**MXAN_3565 – PNPLA domain-containing protein, Myxococcus xanthus [Q1D6G8]**

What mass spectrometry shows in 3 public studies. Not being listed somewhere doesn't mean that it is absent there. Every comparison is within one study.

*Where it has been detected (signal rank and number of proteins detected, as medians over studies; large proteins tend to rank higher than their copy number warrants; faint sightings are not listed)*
- cultured cells  #2500 of 4300 (3 studies, 1700 to 3000)

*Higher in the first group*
- ddiA deletion vs wild type [exponentially growing suspension cultures of Myxococcus xanthus DK1622 in CTT medium]: 1.6x (n=4)
- ddiA deletion vs wild type, both treated with mitomycin C for 5 h [exponentially growing suspension cultures of Myxococcus xanthus DK1622 in CTT medium]: 1.5x (n=4)